Title: Mouse red blood cells 4 days after 11 Gy total-body irradiation versus unirradiated controls

Mice pretreated with saline infusions were given 11 Gy of cesium-137 gamma rays, the highest dose tested, as two fractions three hours apart. Red blood cells taken four days later are compared with those of unirradiated saline-infused mice.

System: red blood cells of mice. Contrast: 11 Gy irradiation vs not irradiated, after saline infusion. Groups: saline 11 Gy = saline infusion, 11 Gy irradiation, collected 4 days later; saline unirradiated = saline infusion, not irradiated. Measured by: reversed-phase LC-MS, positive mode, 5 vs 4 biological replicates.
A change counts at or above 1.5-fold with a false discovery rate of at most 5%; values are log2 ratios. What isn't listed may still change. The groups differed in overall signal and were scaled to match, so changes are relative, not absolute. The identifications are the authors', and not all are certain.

Of 98 compounds compared, 7 were higher and 13 lower in “saline 11 Gy” than in “saline unirradiated”.

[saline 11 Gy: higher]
name	log2_fold_change	replicates_agreeing
Indoxyl	+2.0	5/5
Pantetheine	+1.2	5/5
Kynurenine	+1.1	5/5
N-Formylkynurenine	+1.1	5/5
Cystine	+1.0	5/5
Phosphate	+1.0	5/5
Sphingosine	+0.8	5/5

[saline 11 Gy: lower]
molecule	log2_fold_change	replicates_agreeing
Spermidine	-3.7	5/5
CAR 8:0	-2.6	5/5
Putrescine	-2.3	5/5
CAR 10:1	-2.1	5/5
Inosine	-2.0	4/4
Spermine	-1.9	5/5
CAR 8:1	-1.3	5/5
CAR 6:0	-1.0	5/5
CAR 3:0	-0.9	5/5
CAR 4:0;OH	-0.8	5/5
CAR 20:4	-0.8	5/5
Cytosine	-0.8	5/5
Acetylcholine	-0.7	5/5

Kynurenine and N-formylkynurenine rise together with indoxyl, pointing to increased tryptophan breakdown. Meanwhile spermidine, putrescine, spermine, inosine and medium-chain acylcarnitines fall. Marrow ablation stops the supply of new red cells, which may contribute to the lower polyamines.